== 1-phosphatidylinositol 4,5-bisphosphate phosphodiesterase beta-3 (Plcb3) in Mus musculus (entries 1 to 157 of 314) ==

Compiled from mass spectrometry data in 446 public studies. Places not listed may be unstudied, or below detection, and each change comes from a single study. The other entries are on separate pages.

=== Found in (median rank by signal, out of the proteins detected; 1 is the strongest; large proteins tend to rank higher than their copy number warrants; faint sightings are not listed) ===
jejunum: rank 330 of 4500 (4 studies, 200 to 380)
kidney glomerulus: rank 510 of 8800 (1 study)
small intestine epithelium: rank 380 of 4200 (2 studies, 350 to 420)
small intestine: rank 420 of 5200 (3 studies, 400 to 440)
glomeruli: rank 590 of 9700 (1 study)
cortical astrocytes: rank 500 of 6500 (1 study)
MIN6 cells: rank 580 of 8300 (1 study)
intestinal organoids: rank 430 of 4600 (3 studies, 120 to 450)
distal colon: rank 550 of 6000 (1 study)
ML-1 cells: rank 610 of 7000 (1 study)
intestine: rank 570 of 6000 (4 studies, 100 to 1100)
proximal colon: rank 580 of 5900 (1 study)
mesangial cells: rank 460 of 3500 (1 study)
intestinal crypts: rank 500 of 3800 (2 studies, 370 to 620)
glomerular endothelial cells: rank 540 of 4000 (1 study)
colon crypt stem cells: rank 350 of 1600 (1 study)
liver sinusoidal endothelial cells: rank 790 of 6500 (1 study)
liver endothelial cells: rank 630 of 4100 (1 study)
cecum: rank 690 of 4200 (1 study)
NSC-34 cells: rank 840 of 6300 (1 study)
MH22a cells: rank 860 of 6300 (1 study)
dorsal root ganglion: rank 1000 of 7900 (3 studies, 370 to 1300)
ileum: rank 450 of 1600 (3 studies, 270 to 720)
colon (Mus musculus with Citrobacter rodentium): rank 790 of 4700 (1 study)
colon absorptive progenitor cells: rank 470 of 1600 (1 study)
spermatocytes: rank 980 of 7000 (1 study)
peripheral nerve: rank 650 of 2900 (1 study)
N9 microglia: rank 970 of 6300 (1 study)
E0771 cells: rank 960 of 6000 (1 study)
C2C12 cells: rank 990 of 6100 (2 studies, 670 to 1300)
colonic mucus: rank 500 of 1500 (1 study)
lung fibroblasts: rank 1100 of 7100 (1 study)
colon enterocytes: rank 500 of 1500 (1 study)
LLC cells: rank 950 of 5500 (1 study)
large intestine: rank 1200 of 7300 (1 study)
spinal cord neural stem cells: rank 1000 of 5400 (1 study)
colon epithelium (Mus musculus with Citrobacter rodentium): rank 1100 of 6300 (1 study)
ileum (Mus musculus with Schistosoma mansoni): rank 460 of 1100 (1 study)
C2C12 myotubes: rank 880 of 3800 (3 studies, 68 to 2900)
fibroblasts: rank 1200 of 6400 (2 studies, 1000 to 1300)
colon epithelial cells: rank 1000 of 4700 (5 studies, 500 to 1700)
skin fibroblasts: rank 1100 of 5400 (1 study)
B16 cells: rank 1200 of 5600 (1 study)
lung tumor: rank 1200 of 5500 (1 study)
embryo head: rank 1300 of 7400 (1 study)
intestinal epithelial cells: rank 1400 of 7300 (1 study)
small cell lung cancer cells: rank 1300 of 5700 (1 study)
thoracic aorta: rank 1500 of 7900 (1 study)
intestinal villus: rank 540 of 1000 (1 study)
nucleus accumbens: rank 1300 of 5400 (1 study)
lung: rank 1300 of 5700 (19 studies, middle half 1000 to 1500)
Hepa 1-6 cells: rank 1500 of 7800 (1 study)
forebrain: rank 1500 of 7600 (1 study)
thymus: rank 1600 of 8000 (1 study)
ovary: rank 1600 of 6900 (2 studies, 800 to 2300)
sciatic nerve: rank 1400 of 5500 (6 studies, 320 to 1600)
Paneth cells: rank 1300 of 4600 (1 study)
pericytes: rank 1400 of 5000 (1 study)
LM3 cells: rank 1500 of 5800 (1 study)
bone marrow-derived macrophages: rank 1500 of 6200 (7 studies, 880 to 3300)
cerebellum: rank 1500 of 5700 (8 studies, middle half 1300 to 1700)
mIMCD-3 cells: rank 1400 of 5100 (2 studies, 1100 to 1700)
MEF cells: rank 1400 of 5100 (1 study)
colon: rank 1200 of 3300 (12 studies, middle half 830 to 1200)
intestinal crypt (Paneth cell-enriched): rank 650 of 1000 (1 study)
C2C12 myoblasts: rank 870 of 1700 (1 study)
pluripotent stem cells: rank 1800 of 7000 (1 study)
muscle stem cells: rank 1600 of 5900 (2 studies, 900 to 2300)
iKras PDAC cells: rank 1500 of 5100 (1 study)
saliva: rank 1100 of 2700 (1 study)
blastocyst: rank 1500 of 4400 (3 studies, 1400 to 1800)
CLU177 cells: rank 1400 of 4100 (1 study)
Paneth cells (Mus musculus with Salmonella enterica): rank 1500 of 4600 (1 study)
cardiac endothelial cells: rank 1000 of 2100 (1 study)
gastric epithelial cells: rank 1500 of 4400 (1 study)
T-cell blasts: rank 1500 of 4100 (1 study)
back skin: rank 1400 of 3600 (1 study)
bone marrow inflammatory monocytes: rank 1900 of 6700 (1 study)
heart left ventricle: rank 1700 of 5100 (1 study)
NIH-3T3 cells: rank 1600 of 4900 (7 studies, 1200 to 2500)
CGR8 cells: rank 1800 of 6000 (1 study)
dentate gyrus: rank 1700 of 4700 (1 study)
glomerulus: rank 1600 of 4200 (5 studies, 870 to 2000)
hepatoma cells: rank 2300 of 8600 (1 study)
paw skin: rank 2000 of 6900 (2 studies, 1800 to 2300)
pancreatic cancer cells: rank 2100 of 7100 (1 study)
embryonic fibroblasts: rank 2000 of 6400 (23 studies, middle half 1500 to 2300)
embryonic stem cells: rank 1800 of 5000 (25 studies, middle half 1400 to 2100)
cecal submucosal edema: rank 1100 of 2100 (1 study)
induced regulatory T cells: rank 1500 of 3800 (1 study)
muscle: rank 1500 of 3500 (1 study)
posterior presomitic mesoderm: rank 2200 of 7400 (1 study)
type II pneumocytes: rank 1000 of 1600 (1 study)
CT26 cells: rank 1200 of 2100 (1 study)
AML12 cells: rank 1700 of 4100 (3 studies, 1200 to 1700)
alveolar macrophages: rank 1700 of 4000 (1 study)
podocytes: rank 1900 of 5500 (2 studies, 1700 to 2100)
stomach: rank 2300 of 7700 (3 studies, 1800 to 2400)
MutuDC cells: rank 2100 of 6400 (1 study)
microglia: rank 2100 of 6100 (8 studies, middle half 1500 to 2600)
granulosa cells: rank 1500 of 3200 (1 study)
bEnd.3 cells: rank 2000 of 5300 (2 studies, 1800 to 2100)
B16-F10 cells: rank 2300 of 7400 (1 study)
neural stem cells: rank 2200 of 6500 (2 studies, 1000 to 3300)
adipose tissue: rank 2200 of 6500 (1 study)
cancer-associated fibroblasts: rank 2000 of 5500 (1 study)
thalamus: rank 2500 of 8800 (1 study)
KPK cells: rank 1600 of 3700 (1 study)
brain endothelial cells: rank 1800 of 4300 (5 studies, 1100 to 2000)
tenocytes: rank 2200 of 6200 (1 study)
primary myoblasts: rank 2000 of 5000 (2 studies, 1500 to 2400)
lung tumor-derived cells: rank 1300 of 2000 (1 study)
lung adenocarcinoma cells: rank 2100 of 5500 (1 study)
cultured microglia: rank 2300 of 7000 (1 study)
anterior presomitic mesoderm: rank 2400 of 7500 (1 study)
subcutaneous white adipose tissue: rank 2200 of 6100 (3 studies, 2100 to 2900)
right atrium: rank 2100 of 5500 (2 studies, 1600 to 2700)
preosteoclasts: rank 2100 of 5600 (1 study)
CD8+ T cells: rank 2500 of 7700 (3 studies, 2100 to 3400)
gonadal adipose tissue: rank 2300 of 6400 (1 study)
Ba/F3 cells: rank 2100 of 5300 (2 studies, 1700 to 2500)
GT1-7 cells: rank 1800 of 3700 (1 study)
mammary tumor cells: rank 1500 of 2700 (1 study)
spinal cord macrophages: rank 2700 of 8400 (1 study)
olfactory bulb: rank 2100 of 5200 (2 studies, 1500 to 2700)
mini-oocytes: rank 2300 of 6000 (1 study)
somites: rank 2600 of 7500 (1 study)
midbrain: rank 2100 of 5100 (1 study)
spermatogonia: rank 2300 of 5900 (2 studies, 2100 to 2500)
forepaw: rank 1800 of 3500 (1 study)
retina: rank 2300 of 5900 (2 studies, 2100 to 2600)
muscle satellite cells: rank 1600 of 2700 (1 study)
calvarial osteoblasts: rank 2100 of 4800 (1 study)
cortical cultures: rank 2000 of 4200 (1 study)
pancreatic cancer organoids: rank 2200 of 5100 (1 study)
Purkinje cells: rank 1600 of 2600 (1 study)
nucleus pulposus: rank 2000 of 4300 (1 study)
embryo: rank 2400 of 5700 (1 study)
left atrium: rank 2300 of 5300 (2 studies, 1700 to 2800)
spleen: rank 2700 of 7500 (9 studies, middle half 2400 to 3700)
Hoxb8-derived macrophages: rank 2300 of 5100 (2 studies, 1300 to 3300)
aorta: rank 2100 of 4400 (3 studies, 2000 to 2400)
subcutaneous adipose tissue: rank 2500 of 6200 (2 studies, 2100 to 2900)
gastruloids: rank 2300 of 5000 (1 study)
diaphragm: rank 2600 of 6100 (1 study)
J774A.1 cells: rank 2500 of 5900 (1 study)
mast cells: rank 2700 of 6600 (1 study)
testis: rank 3100 of 8400 (3 studies, 1500 to 4400)
head: rank 2600 of 5800 (1 study)
brown adipose tissue: rank 2300 of 4700 (8 studies, middle half 1900 to 2600)
right ventricle: rank 2400 of 4900 (2 studies, 1800 to 3000)
kidney: rank 2600 of 5900 (17 studies, middle half 1900 to 3000)
visceral adipose tissue: rank 2800 of 6300 (2 studies, 2600 to 3000)
blood progenitor cells: rank 3300 of 8300 (1 study)
kidney medullary cells: rank 2300 of 4200 (1 study)
calvaria: rank 2400 of 4600 (1 study)
liver: rank 2800 of 5800 (44 studies, middle half 2400 to 3300)